## SAOUHSC_02582 (Putative formate dehydrogenase SAOUHSC_02582), Staphylococcus aureus [Q2FVV9]

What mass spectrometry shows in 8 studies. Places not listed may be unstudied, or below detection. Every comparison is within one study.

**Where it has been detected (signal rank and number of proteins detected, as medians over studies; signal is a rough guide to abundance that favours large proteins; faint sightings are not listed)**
- cultured cells; rank 270 of 1500 (7 studies, 210 to 950)

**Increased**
- ciprofloxacin-resistant Staphylococcus aureus (strain NCTC 8325 background); A549 cell infection environment vs TSB medium: 2.7× (n=3)
- ciprofloxacin-sensitive Staphylococcus aureus (strain NCTC 8325 background); A549 cell infection environment vs TSB medium: 3.3× (n=3)
- ciprofloxacin-resistant Staphylococcus aureus (strain NCTC 8325 background) vs ciprofloxacin-sensitive Staphylococcus aureus (strain NCTC 8325 background); ciprofloxacin-resistant vs ciprofloxacin-sensitive strain, both in TSB medium: 1.8× (n=3)

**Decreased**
- Staphylococcus aureus USA300 JE2 strains grown in Mueller-Hinton broth; monensin-resistant mutant 2 vs susceptible parent strain: 1.7× (n=2)
- Staphylococcus aureus USA300 JE2 strains grown in Mueller-Hinton broth; monensin-resistant mutant 4 vs susceptible parent strain: 1.8× (n=2)
- Staphylococcus aureus NCTC 8325 cultures in exponential growth phase; 3.13 µM I16 vs DMSO, exponential phase: 3.2× (n=3)
- Staphylococcus aureus NCTC 8325 cultures in stationary growth phase; 3.13 µM I16 vs DMSO, stationary phase: 2.4× (n=3)